## IFI35 – Interferon induced protein 35, Chlorocebus sabaeus

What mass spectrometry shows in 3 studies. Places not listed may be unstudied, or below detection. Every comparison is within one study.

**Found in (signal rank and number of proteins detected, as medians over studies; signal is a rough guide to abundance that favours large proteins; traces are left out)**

• Vero E6 cells: #2600 of 6100 (1 study)
• Vero E6 cells (Chlorocebus sabaeus with Severe acute respiratory syndrome coronavirus 2): #2400 of 5300 (2 studies, 2000 to 2800)
• COS-7 cells: #4100 of 7900 (1 study)